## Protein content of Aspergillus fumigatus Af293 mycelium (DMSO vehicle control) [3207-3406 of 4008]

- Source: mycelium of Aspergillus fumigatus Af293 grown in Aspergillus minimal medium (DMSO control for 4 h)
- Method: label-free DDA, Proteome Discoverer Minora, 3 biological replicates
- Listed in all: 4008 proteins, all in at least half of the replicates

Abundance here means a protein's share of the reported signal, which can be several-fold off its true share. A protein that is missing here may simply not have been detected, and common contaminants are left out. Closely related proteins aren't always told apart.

| gene or accession | protein name | amount (ppm) |
| --- | --- | --- |
| Afu1g10470 | Ortholog(s) have role in cellular response to DNA damage stimulus and nuclear chromatin localization | 5.1 |
| Afu2g16490 |  | 5.1 |
| Afu2g01650 | Ortholog(s) have cytosol, nucleus localization | 5 |
| Afu6g10040 | Amadoriase (fructosyl amine: oxygen oxidoreductase), isozyme II, FAD-linked enzyme involved in oxidative deglycation of glycated amino acids | 5 |
| Afu2g10330 |  | 5 |
| Afu5g11985 | Ortholog(s) have cytosol, nucleus localization | 5 |
| Afu1g07020 | Ortholog(s) have role in positive regulation of septation initiation signaling, regulation of phosphorylation of RNA polymerase II C-terminal do | 5 |
| Afu4g03810 |  | 5 |
| Afu8g05970 |  | 4.9 |
| Afu5g09650 | Ortholog(s) have GTPase activity | 4.9 |
| Afu3g03610 | Has domain(s) with predicted cellulase activity, hydrolase activity, hydrolyzing O-glycosyl compounds activity and role in polysaccharide catabolic process | 4.9 |
| Afu5g03860 |  | 4.9 |
| Afu4g14070 | Putative glycosyl transferase | 4.9 |
| Afu4g14790 | Putative cytochrome P450 monooxygenase | 4.9 |
| Afu1g13340 | Has domain(s) with predicted integral component of membrane localization | 4.9 |
| Afu2g02880 | Ortholog(s) have cytosol localization | 4.9 |
| Afu6g04830 | Has domain(s) with predicted ATP binding activity | 4.9 |
| Afu2g12890 | Ortholog(s) have role in endonucleolytic cleavage in 5'-ETS of tricistronic rRNA transcript (SSU-rRNA, 5.8S rRNA and LSU-rRNA), more | 4.9 |
| Afu2g10650 | Has domain(s) with predicted catalytic activity and role in metabolic process | 4.9 |
| Afu5g00870 | Ortholog of Aspergillus fumigatus A1163 : AFUB_049320 | 4.9 |
| Afu6g08980 |  | 4.9 |
| Afu5g03240 |  | 4.9 |
| Afu5g07370 | Ortholog(s) have metal ion binding, poly(A)-specific ribonuclease activity | 4.9 |
| Afu6g14320 |  | 4.9 |
| Afu6g05090 | Ortholog(s) have microtubule binding activity, role in protein urmylation, regulation of transcription from RNA polymerase II promoter, tRNA wobbl | 4.9 |
| Afu7g05940 |  | 4.8 |
| Afu1g04240 | Ortholog(s) have role in endonucleolytic cleavage in 5'-ETS of tricistronic rRNA transcript (SSU-rRNA, 5.8S rRNA and LSU-rRNA), more | 4.8 |
| Afu1g12870 |  | 4.8 |
| Afu2g04970 | Ortholog(s) have cytoplasm localization | 4.8 |
| Afu8g05230 | Putative 2-hydroxyphytanoyl-CoA lyase | 4.8 |
| Afu6g02560 | Putative alpha-galactosidase | 4.8 |
| Afu2g09320 | Ortholog(s) have peptide alpha-N-acetyltransferase activity, role in N-terminal protein amino acid acetylation and NatC complex, cytosol, nucleus localization | 4.8 |
| Afu1g04840 | Ortholog of S. cerevisiae MRD1 | 4.8 |
| Afu1g07195 |  | 4.8 |
| Afu2g05750 | Ortholog(s) have endoplasmic reticulum, fungal-type vacuole localization | 4.8 |
| Afu4g04502 | Ortholog(s) have role in conidium formation, response to heat | 4.8 |
| Afu5g14760 |  | 4.8 |
| Afu4g03070 | Ortholog(s) have mRNA binding activity, role in cytoplasmic translation, regulation of translation and cytosol, polysomal ribosome localization | 4.8 |
| Afu2g08010 |  | 4.8 |
| Afu1g06500 |  | 4.8 |
| Afu1g05820 | Ortholog(s) have role in NADH oxidation and mitochondrial respiratory chain complex I, membrane segment localization | 4.8 |
| Afu5g11110 | Ortholog(s) have 8-oxo-dGDP phosphatase activity, thiamine diphosphokinase activity, role in thiamine biosynthetic process and cytosol localization | 4.8 |
| Afu6g00430 | Ortholog of A. nidulans FGSC A4 : AN0362, A. fumigatus Af293 : Afu6g03560, A. niger CBS 513.88 : An10g01040, An01g06280 and A. oryzae RIB40 : AO090005000897 | 4.7 |
| Afu2g04030 |  | 4.7 |
| Afu1g15090 | Ortholog(s) have Golgi apparatus, endoplasmic reticulum, lipid particle localization | 4.7 |
| Afu5g09300 | Putative amino acid transporter | 4.7 |
| Afu1g04390 | Ortholog(s) have plasma membrane localization | 4.7 |
| Afu1g13130 |  | 4.7 |
| Afu5g03670 |  | 4.7 |
| Afu1g09230 | Ortholog(s) have cytosol, nucleus localization | 4.7 |
| Afu6g08910 | tRNA methyltransferase | 4.7 |
| Afu3g11110 | Ortholog(s) have mRNA binding activity | 4.7 |
| Afu6g08520 | Adenylate cyclase of the cAMP-dependent signaling pathway, involved in regulation of proliferation and conidiophore development | 4.7 |
| Afu6g06590 | Ortholog(s) have endoplasmic reticulum localization | 4.7 |
| Afu5g12010 | Ortholog(s) have protein serine/threonine phosphatase activity | 4.7 |
| Afu2g16710 | Has domain(s) with predicted role in DNA replication and nucleus localization | 4.6 |
| Afu4g07930 | Has domain(s) with predicted syntaxin binding activity | 4.6 |
| Afu4g11870 | Ortholog(s) have alpha-tubulin binding activity, role in protein folding, tubulin complex assembly and cytosol, nucleus localization | 4.6 |
| Afu6g08600 | Has domain(s) with predicted nucleic acid binding, zinc ion binding activity | 4.6 |
| Afu2g09840 |  | 4.6 |
| Afu2g08700 | Has domain(s) with predicted catalytic activity and role in metabolic process | 4.6 |
| Afu1g03080 | Ortholog(s) have cytosol, nucleus localization | 4.6 |
| Afu3g07290 | protein of unknown function | 4.6 |
| Afu5g06760 | Ortholog(s) have role in mRNA cis splicing, via spliceosome and Prp19 complex, spliceosomal complex localization | 4.6 |
| Afu2g08320 | Ortholog(s) have snoRNA binding activity, role in rRNA processing, ribosomal small subunit biogenesis and Mpp10 complex, small-subunit processome localization | 4.5 |
| Afu2g01870 | Putative class I chitin synthase | 4.5 |
| Afu3g12360 |  | 4.5 |
| Afu6g02270 | Ortholog(s) have ribonuclease MRP activity, ribonuclease P activity, tRNA binding activity | 4.5 |
| Afu2g11470 |  | 4.5 |
| Afu4g11820 |  | 4.5 |
| Afu5g07810 | Ortholog(s) have Golgi apparatus localization | 4.5 |
| Afu1g04760 |  | 4.5 |
| Afu7g04760 | Gamma-glutamyltranspeptidase | 4.5 |
| Afu2g16170 |  | 4.5 |
| Afu2g05240 | Ortholog(s) have extracellular region localization | 4.5 |
| Afu5g07030 | Ortholog(s) have cyclin-dependent protein serine/threonine kinase regulator activity and role in phosphorylation of RNA polymerase II C-terminal d | 4.5 |
| Afu2g02610 | Ortholog(s) have role in Golgi to vacuole transport, vacuole fusion and fungal-type vacuole, late endosome, vacuolar membrane localization | 4.4 |
| Afu2g13310 | Has domain(s) with predicted zinc ion binding activity | 4.4 |
| Afu5g13360 | Ortholog(s) have mRNA binding activity | 4.4 |
| Afu6g14130 | Ortholog(s) have role in chromatin silencing at silent mating-type cassette | 4.4 |
| Afu6g07870 |  | 4.4 |
| Afu1g06520 | Ortholog(s) have GTPase activity, tRNA binding, translation initiation factor activity, role in mitochondrial translation and mitochondrion localization | 4.4 |
| Afu2g02060 | Ortholog(s) have D-leucyl-tRNA(Leu) deacylase activity, D-tyrosyl-tRNA(Tyr) deacylase activity, role in D-leucine catabolic process, D-tyrosine catabolic proce | 4.4 |
| Afu1g15430 | Putative lipase/esterase | 4.4 |
| Afu6g10480 | Putative cyclophilin | 4.4 |
| Afu4g08080 | Ortholog(s) have cytoplasm localization | 4.3 |
| Afu6g04720 |  | 4.3 |
| Afu2g09000 | protein of unknown function | 4.3 |
| Afu3g11990 | Ortholog(s) have sequence-specific DNA binding activity | 4.3 |
| Afu2g03460 |  | 4.3 |
| Afu2g01850 | Ortholog(s) have role in cellular response to drug | 4.3 |
| Afu6g07710 | Has domain(s) with predicted role in transmembrane transport | 4.3 |
| Afu4g00800 | putative monosaccharide transporter | 4.3 |
| Afu6g09810 |  | 4.3 |
| Afu3g14100 | Ortholog(s) have cytosol, nucleus localization | 4.3 |
| Afu4g11680 | Ortholog of S. pombe dsc2 | 4.3 |
| Afu3g11660 | Ortholog of A. nidulans AN2880 | 4.3 |
| Afu4g10680 | Ortholog(s) have cytosol, nucleus localization | 4.2 |
| Afu5g03720 |  | 4.2 |
| Afu3g10450 | Has domain(s) with predicted RNA binding activity and role in RNA processing | 4.2 |
| Afu2g13540 | Ortholog(s) have role in regulation of heterochromatin domain assembly and NURS complex, nuclear body, nuclear chromatin localization | 4.2 |
| Afu6g04440 | Ortholog(s) have role in mitochondrial tRNA wobble uridine modification and mitochondrion localization | 4.2 |
| Afu5g06220 |  | 4.2 |
| Afu1g05810 | Has domain(s) with predicted role in retrograde vesicle-mediated transport, Golgi to ER | 4.2 |
| Afu1g15580 | Ortholog(s) have cytosol, nucleus localization | 4.2 |
| Afu5g02070 |  | 4.2 |
| Afu5g07140 | Ortholog(s) have role in mitochondrial genome maintenance, regulation of mitochondrial membrane potential and mitochondrion localization | 4.2 |
| Afu2g03150 | Ortholog(s) have ATP-dependent microtubule motor activity, plus-end-directed activity, role in microtubule depolymerization and astral microtubule localization | 4.1 |
| Afu4g00750 | Ortholog of Aspergillus fumigatus A1163 : AFUB_101300 | 4.1 |
| Afu4g09820 |  | 4.1 |
| Afu6g04640 | Ortholog(s) have role in medium-chain fatty acid biosynthetic process | 4.1 |
| Afu1g13200 |  | 4.1 |
| Afu6g01970 | Putative GATA-like transcription factor | 4.1 |
| Afu1g14400 |  | 4.1 |
| Afu6g12340 | putative GTPase-activating protein | 4.1 |
| Afu3g10910 | Putative glutaminase | 4.1 |
| Afu2g03340 | Ortholog(s) have role in endonucleolytic cleavage in 5'-ETS of tricistronic rRNA transcript (SSU-rRNA, 5.8S rRNA and LSU-rRNA), more | 4.1 |
| Afu8g00980 |  | 4.1 |
| Afu4g08770 | Cep57 centrosome microtubule-binding domain-containing protein | 4.1 |
| Afu7g04610 | Ortholog(s) have NEDD8-specific protease activity, SUMO-specific isopeptidase activity and role in asexual sporulation resulting in formation of | 4.1 |
| Afu4g03595 |  | 4.1 |
| Afu5g12420 | Ortholog(s) have cytoplasmic mRNA processing body localization | 4.1 |
| Afu3g08540 |  | 4.1 |
| Afu4g06340 | Ortholog(s) have endoplasmic reticulum localization | 4.1 |
| Afu6g07220 | Ortholog(s) have ubiquinone binding activity, role in cellular respiration, ubiquinone biosynthetic process and mitochondrial inner membrane localization | 4 |
| Afu4g13260 |  | 4 |
| Afu2g08460 |  | 4 |
| Afu6g10020 |  | 4 |
| Afu4g12680 |  | 4 |
| Afu4g13240 | Has domain(s) with predicted NADH dehydrogenase (ubiquinone) activity, electron carrier activity and membrane localization | 4 |
| Afu6g06380 | Ortholog(s) have rRNA (guanine) methyltransferase activity | 4 |
| Afu2g11570 | F-box domain protein | 4 |
| Afu2g13020 |  | 4 |
| Afu6g12540 | Ortholog(s) have cytosol, nucleus, site of double-strand break localization | 4 |
| Afu3g14250 |  | 4 |
| Afu5g05880 | Ortholog(s) have endoplasmic reticulum, lipid particle localization | 4 |
| Afu1g14060 | Ortholog(s) have role in mRNA splicing, via spliceosome and U4/U6 x U5 tri-snRNP complex localization | 4 |
| Afu4g03010 | protein of unknown function | 4 |
| Afu3g06750 |  | 4 |
| Afu3g05550 | Ortholog(s) have ubiquitin-specific protease activity, role in protein deubiquitination and cytosol, nucleus localization | 3.9 |
| Afu6g04610 |  | 3.9 |
| Afu7g05620 |  | 3.9 |
| Afu5g12440 | Ortholog(s) have nucleolus localization | 3.9 |
| Afu3g11330 | bZIP-type transcription factor | 3.9 |
| Afu3g11580 |  | 3.9 |
| Afu7g04710 | Ortholog(s) have Golgi apparatus, cytosol localization | 3.9 |
| AfuMt00100 | Ortholog(s) have proton-transporting ATP synthase activity, rotational mechanism activity, role in ATP synthesis coupled proton transport and mitoc | 3.9 |
| Afu5g12650 |  | 3.9 |
| Afu5g12400 | Ortholog(s) have role in invasive growth in response to glucose limitation, protein urmylation, pseudohyphal growth, tRNA wobble position uridine t | 3.9 |
| Afu2g11230 | Ortholog(s) have cytosol, nuclear periphery, nuclear pore outer ring localization | 3.9 |
| Afu2g05550 |  | 3.9 |
| Afu1g04970 | Ortholog(s) have triglyceride lipase activity, role in triglyceride mobilization and cytoplasm localization | 3.9 |
| Afu1g05870 | Putative phospholipid biosynthesis protein | 3.8 |
| Afu8g04670 |  | 3.8 |
| Afu5g03390 |  | 3.8 |
| Afu6g13170 | Ortholog(s) have APC-Cdc20 complex activity, ubiquitin conjugating enzyme activity | 3.8 |
| Afu3g01860 |  | 3.8 |
| Afu4g11760 |  | 3.8 |
| Afu1g13430 | Ortholog of A. nidulans FGSC A4 : AN1574, AN0682, A. fumigatus Af293 : Afu8g05950, A. niger CBS 513.88 : An09g02840 and A. oryzae RIB40 : AO090012000536 | 3.8 |
| Afu1g15170 | Putative acyl-coA thioesterase II with a predicted role in beta oxidation of fatty acids | 3.8 |
| Afu2g16740 |  | 3.8 |
| Afu6g08040 | Has domain(s) with predicted nucleic acid binding, nucleotide binding activity | 3.8 |
| Afu2g16300 | Putative dihydroxy acid dehydratase | 3.8 |
| Afu3g04180 | Has domain(s) with predicted nucleic acid binding, zinc ion binding activity | 3.7 |
| Afu2g03510 | Putative pheromone processing carboxypeptidase | 3.7 |
| Afu5g02930 | Has domain(s) with predicted role in cellular amino acid metabolic process | 3.7 |
| Afu6g06710 |  | 3.7 |
| Afu2g09570 |  | 3.7 |
| Afu1g06060 |  | 3.7 |
| Afu6g07860 |  | 3.7 |
| Afu5g09380 |  | 3.7 |
| Afu2g04060 | Putative NADH:flavin oxidoreductase | 3.7 |
| Afu4g11440 |  | 3.7 |
| Afu5g02620 | Ortholog(s) have oxidoreductase activity, oxygen binding activity and role in ascospore wall assembly, chlamydospore formation | 3.7 |
| Afu4g13730 |  | 3.7 |
| Afu4g07540 | Ortholog(s) have role in establishment or maintenance of cell polarity | 3.6 |
| Afu3g10180 | Ortholog(s) have structural constituent of cytoskeleton activity | 3.6 |
| Afu4g10060 |  | 3.6 |
| Afu1g03150 | Putative c-14 sterol reductase with a predicted role in ergosterol biosynthesis | 3.6 |
| Afu5g12150 | Ortholog(s) have cell division site, cell tip, cytoplasm localization | 3.6 |
| Afu2g08410 |  | 3.6 |
| Afu1g17180 | Putative pyridine nucleotide-disulphide oxidoreductase | 3.6 |
| Afu1g04080 |  | 3.6 |
| Afu7g04480 |  | 3.6 |
| Afu2g01260 | Sterol regulatory element binding protein (SREBP) | 3.6 |
| Afu6g06880 | Ortholog(s) have double-stranded DNA binding, histone binding activity | 3.6 |
| Afu7g05900 | Has domain(s) with predicted catalytic activity, molybdenum ion binding, pyridoxal phosphate binding activity | 3.6 |
| Afu1g15930 |  | 3.6 |
| Afu7g01330 | Ortholog(s) have tRNA binding activity, role in tRNA processing and cytosol, nucleus localization | 3.5 |
| Afu4g09670 |  | 3.5 |
| Afu2g02210 |  | 3.5 |
| Afu6g12730 | Ortholog(s) have role in regulation of cell size and endoplasmic reticulum localization | 3.5 |
| Afu3g11500 | Has domain(s) with predicted ADP binding activity | 3.5 |
| Afu8g04310 |  | 3.5 |
| Afu6g10560 | Ortholog(s) have DNA-directed DNA polymerase activity, role in DNA strand elongation involved in DNA replication, DNA synthesis involved in UV-damage excision | 3.5 |
| Afu5g09310 | Bax Inhibitor family protein | 3.5 |
| Afu3g11440 | Ortholog(s) have glutaminyl-tRNA synthase (glutamine-hydrolyzing) activity, role in glutaminyl-tRNAGln biosynthesis via transamidation, mitoc | 3.5 |
| Afu2g14110 | Ortholog(s) have protein binding, bridging, ubiquitin binding activity | 3.5 |
| Afu3g12330 | Putative phosphatidyl synthase | 3.5 |
| Afu1g16940 |  | 3.5 |